Human plasma proteins captured by streptococcal C5a peptidase versus a GFP control bait (plasma diluted to 50%)

C5a peptidase is a cell-surface serine protease of Streptococcus pyogenes that inactivates the complement chemoattractant C5a. The recombinant protein was immobilised on Strep-Tactin resin and incubated with pooled human plasma diluted to 50% in PBS, and the captured proteins were compared with those from a tagged GFP control bait.

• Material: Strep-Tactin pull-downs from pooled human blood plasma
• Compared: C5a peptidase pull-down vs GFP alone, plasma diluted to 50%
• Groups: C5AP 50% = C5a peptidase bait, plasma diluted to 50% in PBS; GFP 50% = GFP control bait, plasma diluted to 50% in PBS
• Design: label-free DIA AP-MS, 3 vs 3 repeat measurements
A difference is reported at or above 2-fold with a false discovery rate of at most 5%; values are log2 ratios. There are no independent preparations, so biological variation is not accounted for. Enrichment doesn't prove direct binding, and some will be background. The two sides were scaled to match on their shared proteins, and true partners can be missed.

Of 168 proteins compared, 50 were enriched.

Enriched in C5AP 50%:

| gene | accession | protein name | log2 ratio | consistent replicates |
| --- | --- | --- | --- | --- |
| IGKV1-27 | A0A075B6S5 | Immunoglobulin kappa variable 1-27 | +6.3 | 3/3 |
| IGHG1 | P01857 | Immunoglobulin heavy constant gamma 1 | +5.0 | 3/3 |
| IGKV1-5 | P01602 | Immunoglobulin kappa variable 1-5 | +5.0 | 3/3 |
| IGLV3-9 | A0A075B6K5 | Immunoglobulin lambda variable 3-9 | +4.8 | 3/3 |
| IGLV3-19 | P01714 | Immunoglobulin lambda variable 3-19 | +4.6 | 3/3 |
| IGLV1-47 | P01700 | Immunoglobulin lambda variable 1-47 | +4.5 | 3/3 |
| IGLC7 | A0M8Q6 | Immunoglobulin lambda constant 7 | +4.1 | 3/3 |
| IGKV4-1 | P06312 | Immunoglobulin kappa variable 4-1 | +4.0 | 3/3 |
| IGKC | P01834 | Immunoglobulin kappa constant | +4.0 | 3/3 |
| IGKV3-20 | P01619 | Immunoglobulin kappa variable 3-20 | +3.9 | 3/3 |
| IGKV3D-11 | A0A0A0MRZ8 | Immunoglobulin kappa variable 3D-11 | +3.7 | 3/3 |
| IGKV3D-20 | A0A0C4DH25 | Immunoglobulin kappa variable 3D-20 | +3.7 | 3/3 |
| IGHV2-70D | A0A0C4DH43 | Immunoglobulin heavy variable 2-70D | +3.6 | 3/3 |
| A0A0J9YY99 | A0A0J9YY99 | Ig-like domain-containing protein | +3.5 | 3/3 |
| IGKV1D-33 | P01593 | Immunoglobulin kappa variable 1D-33 | +3.4 | 3/3 |
| IGLL5 | B9A064 | Immunoglobulin lambda-like polypeptide 5 | +3.3 | 3/3 |
| IGHV5-51 | A0A0C4DH38 | Immunoglobulin heavy variable 5-51 | +3.3 | 3/3 |
| IGHG3 | P01860 | Immunoglobulin heavy constant gamma 3 | +3.1 | 3/3 |
| IGHV1-2 | P23083 | Immunoglobulin heavy variable 1-2 | +2.9 | 3/3 |
| IGHV3-74 | A0A0B4J1X5 | Immunoglobulin heavy variable 3-74 | +2.8 | 3/3 |
| IGHA1 | P01876 | Immunoglobulin heavy constant alpha 1 | +2.7 | 3/3 |
| IGLV3-10 | A0A075B6K4 | Immunoglobulin lambda variable 3-10 | +2.6 | 3/3 |
| CFP | P27918 | Properdin | +2.4 | 3/3 |
| IGHV3-7 | P01780 | Immunoglobulin heavy variable 3-7 | +2.1 | 3/3 |
| IGLC2 | P0DOY2 | Immunoglobulin lambda constant 2 | +2.1 | 3/3 |
| IGLV3-27 | P01718 | Immunoglobulin lambda variable 3-27 | +2.1 | 3/3 |
| IGHV3-49 | A0A0A0MS15 | Immunoglobulin heavy variable 3-49 | +2.0 | 3/3 |
| C1QB | P02746 | Complement C1q subcomponent subunit B | +1.8 | 3/3 |
| IGKV3D-15 | A0A087WSY6 | Immunoglobulin kappa variable 3D-15 | +1.7 | 3/3 |
| IGKV2-28 | A0A075B6P5 | Immunoglobulin kappa variable 2-28 | +1.7 | 3/3 |
| IGHV4-61 | A0A0C4DH41 | Immunoglobulin heavy variable 4-61 | +1.5 | 3/3 |
| IGHG4 | P01861 | Immunoglobulin heavy constant gamma 4 | +1.4 | 3/3 |
| IGHA2 | P01877 | Immunoglobulin heavy constant alpha 2 | +1.4 | 3/3 |
| C4A | P0C0L4 | Complement C4-A | +1.3 | 3/3 |
| FBLN1 | P23142 | Fibulin-1 | +1.3 | 3/3 |
| IGHG2 | P01859 | Immunoglobulin heavy constant gamma 2 | +1.1 | 3/3 |

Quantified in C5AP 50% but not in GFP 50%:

| symbol | protein id | description | replicates detected |
| --- | --- | --- | --- |
| IGHV1-69D | A0A0B4J2H0 | Immunoglobulin heavy variable 1-69D | 3/3 |
| A0A0G2JRQ6 | A0A0G2JRQ6 | Ig-like domain-containing protein | 3/3 |
| IGLV9-49 | A0A0B4J1Y8 | Immunoglobulin lambda variable 9-49 | 3/3 |
| IGHV3-72 | A0A0B4J1Y9 | Immunoglobulin heavy variable 3-72 | 3/3 |
| IGLV6-57 | P01721 | Immunoglobulin lambda variable 6-57 | 3/3 |
| IGLV1-51 | P01701 | Immunoglobulin lambda variable 1-51 | 3/3 |
| C1QC | P02747 | Complement C1q subcomponent subunit C | 3/3 |
| IGKV1-17 | P01599 | Immunoglobulin kappa variable 1-17 | 3/3 |
| IGLV3-21 | P80748 | Immunoglobulin lambda variable 3-21 | 3/3 |
| APOC4 | P55056 | Apolipoprotein C-IV | 3/3 |
| IGKV6-21 | A0A0C4DH24 | Immunoglobulin kappa variable 6-21 | 3/3 |
| IGHV3-38-3 | P0DTE1 | Probable non-functional immunoglobulin heavy variable 3-38-3 | 3/3 |
| IGKV1-8 | A0A0C4DH67 | Immunoglobulin kappa variable 1-8 | 3/3 |
| FCN3 | O75636 | Ficolin-3 | 3/3 |

Nearly all of the strongly enriched proteins are immunoglobulin heavy and light chains, with smaller gains in properdin and C1q subunits. Binding is therefore likely dominated by circulating antibodies against the streptococcal protein rather than by direct host-protein contacts.